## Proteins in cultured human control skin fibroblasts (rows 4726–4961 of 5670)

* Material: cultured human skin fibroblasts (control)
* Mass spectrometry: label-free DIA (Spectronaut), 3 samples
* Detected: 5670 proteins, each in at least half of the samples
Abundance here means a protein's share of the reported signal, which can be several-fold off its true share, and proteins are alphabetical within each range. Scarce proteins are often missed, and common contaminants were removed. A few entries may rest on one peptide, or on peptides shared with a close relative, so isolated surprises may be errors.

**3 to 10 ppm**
ABAT (4-aminobutyrate aminotransferase, mitochondrial) [P80404]; ABHD12 (Lysophosphatidylserine lipase ABHD12) [Q8N2K0]; ADAM9 (Disintegrin and metalloproteinase domain-containing protein 9) [Q13443]; ADPRH (ADP-ribosylhydrolase ARH1) [P54922]; AKAP8 (A-kinase anchor protein 8) [O43823]; ALKBH5 (RNA demethylase ALKBH5) [Q6P6C2]; AMOTL1 (Angiomotin-like protein 1) [Q8IY63]; AP4B1 (AP-4 complex subunit beta-1) [Q9Y6B7]; AP4E1 (AP-4 complex subunit epsilon-1) [Q9UPM8]; AP5S1 (AP-5 complex subunit sigma-1) [Q9NUS5]; APIP (Methylthioribulose-1-phosphate dehydratase) [Q96GX9]; ARID2 (AT-rich interactive domain-containing protein 2) [Q68CP9]; ARID5B (AT-rich interactive domain-containing protein 5B) [Q14865].
ARRB1 (Beta-arrestin-1) [P49407]; ARRDC1 (Arrestin domain-containing protein 1) [Q8N5I2]; ASAP2 (Arf-GAP with SH3 domain, ANK repeat and PH domain-containing protein 2) [O43150]; ATP2B1 (Plasma membrane calcium-transporting ATPase 1) [P20020]; ATP8B2 (Phospholipid-transporting ATPase ID) [P98198]; BACC1 (BPTF-associated chromatin complex component 1) [Q8IXM2]; BACE1 (Beta-secretase 1) [P56817]; BACH1 (Transcription regulator protein BACH1) [O14867]; BRAP (BRCA1-associated protein) [Q7Z569]; BTBD2 (BTB/POZ domain-containing protein 2) [Q9BX70]; CAND2 (Cullin-associated NEDD8-dissociated protein 2) [O75155]; CANT1 (Soluble calcium-activated nucleotidase 1) [Q8WVQ1]; CAPS (Calcyphosin) [Q13938].
CARMIL1 (F-actin-uncapping protein LRRC16A) [Q5VZK9]; CCDC86 (Coiled-coil domain-containing protein 86) [Q9H6F5]; CCNH (Cyclin-H) [P51946]; CCT7 (T-complex protein 1 subunit eta) [Q99832]; CDAN1 (Codanin-1) [Q8IWY9]; CDK2AP1 (Cyclin-dependent kinase 2-associated protein 1) [O14519]; CDK5RAP3 (CDK5 regulatory subunit-associated protein 3) [Q96JB5]; CDR2 (Cerebellar degeneration-related protein 2) [Q01850]; CEBPZOS (Protein CEBPZOS) [A8MTT3]; CERS6 (Ceramide synthase 6) [Q6ZMG9]; CFAP36 (Cilia- and flagella-associated protein 36) [Q96G28]; CHERP (Calcium homeostasis endoplasmic reticulum protein) [Q8IWX8]; CIAO2B (Cytosolic iron-sulfur assembly component 2B) [Q9Y3D0].
CIBAR1 (CBY1-interacting BAR domain-containing protein 1) [A1XBS5]; CLDND1 (Claudin domain-containing protein 1) [Q9NY35]; CLPTM1 (Putative lipid scramblase CLPTM1) [O96005]; CNEP1R1 (Nuclear envelope phosphatase-regulatory subunit 1) [Q8N9A8]; CSNK1G3 (Casein kinase I isoform gamma-3) [Q9Y6M4]; CTDSP2 (Carboxy-terminal domain RNA polymerase II polypeptide A small phosphatase 2) [O14595]; CTSF (Cathepsin F) [Q9UBX1]; CXXC1 (CXXC-type zinc finger protein 1) [Q9P0U4]; CYB5D2 (Neuferricin) [Q8WUJ1]; DCAF1 (DDB1- and CUL4-associated factor 1) [Q9Y4B6]; DDHD1 (Phospholipase DDHD1) [Q8NEL9]; DDX31 (ATP-dependent DNA helicase DDX31) [Q9H8H2]; DDX49 (Probable ATP-dependent RNA helicase DDX49) [Q9Y6V7].
DDX51 (ATP-dependent RNA helicase DDX51) [Q8N8A6]; DHX8 (ATP-dependent RNA helicase DHX8) [Q14562]; DIAPH2 (Protein diaphanous homolog 2) [O60879]; DIP2C (Disco-interacting protein 2 homolog C) [Q9Y2E4]; DIPK1A (Divergent protein kinase domain 1A) [Q5T7M9]; DNAAF9 (Dynein axonemal assembly factor 9) [Q5TEA3]; DNASE1L1 (Deoxyribonuclease-1-like 1) [P49184]; DOCK9 (Dedicator of cytokinesis protein 9) [Q9BZ29]; DPAGT1 (UDP-N-acetylglucosamine--dolichyl-phosphate N-acetylglucosaminephosphotransferase) [Q9H3H5]; DPYD (Dihydropyrimidine dehydrogenase [NADP(+)]) [Q12882]; DUT (Deoxyuridine 5'-triphosphate nucleotidohydrolase, mitochondrial) [P33316]; EEPD1 (Endonuclease/exonuclease/phosphatase family domain-containing protein 1) [Q7L9B9]; EFCAB14 (EF-hand calcium-binding domain-containing protein 14) [O75071].
ELAVL1 (ELAV-like protein 1) [Q15717]; ELOA (Elongin-A) [Q14241]; EP300 (Histone acetyltransferase p300) [Q09472]; EPHB4 (Ephrin type-B receptor 4) [P54760]; ERCC5 (DNA excision repair protein ERCC-5) [P28715]; ERCC6L (DNA excision repair protein ERCC-6-like) [Q2NKX8]; ERMP1 (Endoplasmic reticulum metallopeptidase 1) [Q7Z2K6]; ERO1B (ERO1-like protein beta) [Q86YB8]; F2R (Proteinase-activated receptor 1) [P25116]; FAM171A1 (Protein FAM171A1) [Q5VUB5]; FBXL15 (F-box/LRR-repeat protein 15) [Q9H469]; FBXO28 (F-box only protein 28) [Q9NVF7]; FBXW11 (F-box/WD repeat-containing protein 11) [Q9UKB1].
FER (Tyrosine-protein kinase Fer) [P16591]; FGFR1 (Fibroblast growth factor receptor 1) [P11362]; FRAS1 (Extracellular matrix organizing protein FRAS1) [Q86XX4]; GANC (Neutral alpha-glucosidase C) [Q8TET4]; GAS2L1 (GAS2-like protein 1) [Q99501]; GEMIN2 (Gem-associated protein 2) [O14893]; GEMIN6 (Gem-associated protein 6) [Q8WXD5]; GNPTAB (N-acetylglucosamine-1-phosphotransferase subunits alpha/beta) [Q3T906]; GPAM (Glycerol-3-phosphate acyltransferase 1, mitochondrial) [Q9HCL2]; GPC6 (Glypican-6) [Q9Y625]; GPNMB (Transmembrane glycoprotein NMB) [Q14956]; GSPT1 (Eukaryotic peptide chain release factor GTP-binding subunit ERF3A) [P15170]; GTPBP2 (GTP-binding protein 2) [Q9BX10].
HAS2 (Hyaluronan synthase 2) [Q92819]; HIGD1A (HIG1 domain family member 1A, mitochondrial) [Q9Y241]; HSCB (Iron-sulfur cluster co-chaperone protein HscB) [Q8IWL3]; HYCC1 (Hyccin) [Q9BYI3]; IFRD2 (Interferon-related developmental regulator 2) [Q12894]; IFT22 (Intraflagellar transport protein 22 homolog) [Q9H7X7]; IGSF8 (Immunoglobulin superfamily member 8) [Q969P0]; INO80 (Chromatin-remodeling ATPase INO80) [Q9ULG1]; INPP4A (Inositol polyphosphate-4-phosphatase type I A) [Q96PE3]; ITFG2 (KICSTOR complex protein ITFG2) [Q969R8]; IVNS1ABP (Influenza virus NS1A-binding protein) [Q9Y6Y0]; KCT2 (Keratinocyte-associated transmembrane protein 2) [Q8NC54]; KCTD3 (BTB/POZ domain-containing protein KCTD3) [Q9Y597].
KHNYN (Protein KHNYN) [O15037]; KIF13B (Kinesin-like protein KIF13B) [Q9NQT8]; LAGE3 (EKC/KEOPS complex subunit LAGE3) [Q14657]; LAMA2 (Laminin subunit alpha-2) [P24043]; LDB1 (LIM domain-binding protein 1) [Q86U70]; LENG8 (Leukocyte receptor cluster member 8) [Q96PV6]; MACF1 (Microtubule-actin cross-linking factor 1, isoforms 1/2/3/4/5) [Q9UPN3]; MAD1L1 (Mitotic spindle assembly checkpoint protein MAD1) [Q9Y6D9]; MAP3K7 (Mitogen-activated protein kinase kinase kinase 7) [O43318]; MAPK8 (Mitogen-activated protein kinase 8) [P45983]; MAPKAPK3 (MAP kinase-activated protein kinase 3) [Q16644]; MARK2 (Serine/threonine-protein kinase MARK2) [Q7KZI7]; MCM3AP (Germinal-center associated nuclear protein) [O60318].
MED14 (Mediator of RNA polymerase II transcription subunit 14) [O60244]; MET (Hepatocyte growth factor receptor) [P08581]; METTL5 (rRNA N(6)-adenosine-methyltransferase METTL5) [Q9NRN9]; MIDEAS (Mitotic deacetylase-associated SANT domain protein) [Q6PJG2]; MIF4GD (MIF4G domain-containing protein) [A9UHW6]; MIGA2 (Mitoguardin 2) [Q7L4E1]; MORF4L1 (Mortality factor 4-like protein 1) [Q9UBU8]; MORF4L2 (Mortality factor 4-like protein 2) [Q15014]; MRPL32 (Large ribosomal subunit protein bL32m) [Q9BYC8]; MRPS35 (Small ribosomal subunit protein mS35) [P82673]; MRTFB (Myocardin-related transcription factor B) [Q9ULH7]; MSI2 (RNA-binding protein Musashi homolog 2) [Q96DH6]; MTIF2 (Translation initiation factor IF-2, mitochondrial) [P46199].
MTMR1 (Phosphatidylinositol-3-phosphate phosphatase MTMR1) [Q13613]; MYO5A (Unconventional myosin-Va) [Q9Y4I1]; NAA25 (N-alpha-acetyltransferase 25, NatB auxiliary subunit) [Q14CX7]; NCALD (Neurocalcin-delta) [P61601]; NCS1 (Neuronal calcium sensor 1) [P62166]; NDUFAF7 (Protein arginine methyltransferase NDUFAF7, mitochondrial) [Q7L592]; NEK3 (Serine/threonine-protein kinase Nek3) [P51956]; NFKBIA (NF-kappa-B inhibitor alpha) [P25963]; NFX1 (Transcriptional repressor NF-X1) [Q12986]; NGDN (Neuroguidin) [Q8NEJ9]; NHSL3 (NHS-like protein 3) [Q9P206]; NKIRAS2 (NF-kappa-B inhibitor-interacting Ras-like protein 2) [Q9NYR9]; NOA1 (Nitric oxide-associated protein 1) [Q8NC60].
NOP9 (Nucleolar protein 9) [Q86U38]; NOTCH3 (Neurogenic locus notch homolog protein 3) [Q9UM47]; NPRL3 (GATOR1 complex protein NPRL3) [Q12980]; NSMCE2 (E3 SUMO-protein ligase NSE2) [Q96MF7]; NSUN5 (28S rRNA (cytosine-C(5))-methyltransferase) [Q96P11]; NT5DC1 (5'-nucleotidase domain-containing protein 1) [Q5TFE4]; NTAQ1 (Protein N-terminal glutamine amidohydrolase) [Q96HA8]; NUDT15 (Nucleotide triphosphate diphosphatase NUDT15) [Q9NV35]; NUF2 (Kinetochore protein Nuf2) [Q9BZD4]; OSCP1 (Protein OSCP1) [Q8WVF1]; PAK1 (Serine/threonine-protein kinase PAK 1) [Q13153]; PARG (Poly(ADP-ribose) glycohydrolase) [Q86W56]; PCIF1 (mRNA (2'-O-methyladenosine-N(6)-)-methyltransferase) [Q9H4Z3].
PDZD8 (PDZ domain-containing protein 8) [Q8NEN9]; PEDS1 (Plasmanylethanolamine desaturase 1) [A5PLL7]; PEX19 (Peroxisomal biogenesis factor 19) [P40855]; PEX6 (Peroxisomal ATPase PEX6) [Q13608]; PHF10 (PHD finger protein 10) [Q8WUB8]; PHYKPL (5-phosphohydroxy-L-lysine phospho-lyase) [Q8IUZ5]; PIKFYVE (1-phosphatidylinositol 3-phosphate 5-kinase) [Q9Y2I7]; PINX1 (PIN2/TERF1-interacting telomerase inhibitor 1) [Q96BK5]; PIP4K2A (Phosphatidylinositol 5-phosphate 4-kinase type-2 alpha) [P48426]; PKP4 (Plakophilin-4) [Q99569]; PLEKHA1 (Pleckstrin homology domain-containing family A member 1) [Q9HB21]; PLEKHA2 (Pleckstrin homology domain-containing family A member 2) [Q9HB19]; PLEKHA4 (Pleckstrin homology domain-containing family A member 4) [Q9H4M7].
PLXNA3 (Plexin-A3) [P51805]; POLR3C (DNA-directed RNA polymerase III subunit RPC3) [Q9BUI4]; POU2F2/POU2F1 (POU domain, class 2, transcription factor 2) [P09086]; PPM1F (Protein phosphatase 1F) [P49593]; PPP1R2 (Protein phosphatase inhibitor 2) [P41236]; PPP1R37 (Protein phosphatase 1 regulatory subunit 37) [O75864]; PRMT3 (Protein arginine N-methyltransferase 3) [O60678]; PTPMT1 (Phosphatidylglycerophosphatase and protein-tyrosine phosphatase 1) [Q8WUK0]; PTPN21 (Tyrosine-protein phosphatase non-receptor type 21) [Q16825]; PYROXD1 (Pyridine nucleotide-disulfide oxidoreductase domain-containing protein 1) [Q8WU10]; RAB27B (Ras-related protein Rab-27B) [O00194]; RAB28 (Ras-related protein Rab-28) [P51157]; RASA4B/RASA4 (Ras GTPase-activating protein 4B) [C9J798].
RB1CC1 (RB1-inducible coiled-coil protein 1) [Q8TDY2]; RBM10 (RNA-binding protein 10) [P98175]; RFC5 (Replication factor C subunit 5) [P40937]; RHOJ (Rho-related GTP-binding protein RhoJ) [Q9H4E5]; RNASEH2C (Ribonuclease H2 subunit C) [Q8TDP1]; RYBP (RING1 and YY1-binding protein) [Q8N488]; SARS2 (Serine--tRNA ligase, mitochondrial) [Q9NP81]; SCAF11 (Protein SCAF11) [Q99590]; SEMA3A (Semaphorin-3A) [Q14563]; SENP3 (Sentrin-specific protease 3) [Q9H4L4]; SENP8 (Sentrin-specific protease 8) [Q96LD8]; SFSWAP (Splicing factor, suppressor of white-apricot homolog) [Q12872]; SFT2D3 (Vesicle transport protein SFT2C) [Q587I9].
SGF29 (SAGA-associated factor 29) [Q96ES7]; SIN3B (Paired amphipathic helix protein Sin3b) [O75182]; SLC46A1 (Proton-coupled folate transporter) [Q96NT5]; SMAP1 (Stromal membrane-associated protein 1) [Q8IYB5]; SMARCD2 (SWI/SNF-related matrix-associated actin-dependent regulator of chromatin subfamily D member 2) [Q92925]; SMG9 (Nonsense-mediated mRNA decay factor SMG9) [Q9H0W8]; SMIM12 (Small integral membrane protein 12) [Q96EX1]; SNIP1 (Smad nuclear-interacting protein 1) [Q8TAD8]; SPEN (Msx2-interacting protein) [Q96T58]; STK25 (Serine/threonine-protein kinase 25) [O00506]; STX16 (Syntaxin-16) [O14662]; SUGP2 (SURP and G-patch domain-containing protein 2) [Q8IX01]; SYDE1 (Rho GTPase-activating protein SYDE1) [Q6ZW31].
TAMM41 (Phosphatidate cytidylyltransferase, mitochondrial) [Q96BW9]; TANC2 (Protein TANC2) [Q9HCD6]; TFDP1 (Transcription factor Dp-1) [Q14186]; TMEM248 (Transmembrane protein 248) [Q9NWD8]; TMEM39A (Transmembrane protein 39A) [Q9NV64]; TMEM50A (Transmembrane protein 50A) [O95807]; TOMM7 (Mitochondrial import receptor subunit TOM7 homolog) [Q9P0U1]; TRAFD1 (TRAF-type zinc finger domain-containing protein 1) [O14545]; TRAPPC3 (Trafficking protein particle complex subunit 3) [O43617]; TRIM13 (E3 ubiquitin-protein ligase TRIM13) [O60858]; TRMT61B (tRNA (adenine(58)-N(1))-methyltransferase, mitochondrial) [Q9BVS5]; TTC21B (Tetratricopeptide repeat protein 21B) [Q7Z4L5]; TTI2 (TELO2-interacting protein 2) [Q6NXR4].
TXNIP (Thioredoxin-interacting protein) [Q9H3M7]; UBE2S (Ubiquitin-conjugating enzyme E2 S) [Q16763]; UBTF (Nucleolar transcription factor 1) [P17480]; UNC13B (Protein unc-13 homolog B) [O14795]; UVRAG (UV radiation resistance-associated gene protein) [Q9P2Y5]; VAV2 (Guanine nucleotide exchange factor VAV2) [P52735]; VEGFC (Vascular endothelial growth factor C) [P49767]; VEZT (Vezatin) [Q9HBM0]; WASF1 (Actin-binding protein WASF1) [Q92558]; WDR54 (WD repeat-containing protein 54) [Q9H977]; YRDC (Threonylcarbamoyl-AMP synthase) [Q86U90]; ZC3HAV1L (Zinc finger CCCH-type antiviral protein 1-like) [Q96H79]; ZDHHC20 (Palmitoyltransferase ZDHHC20) [Q5W0Z9].
ZEB1 (Zinc finger E-box-binding homeobox 1) [P37275]; ZFYVE26 (Zinc finger FYVE domain-containing protein 26) [Q68DK2].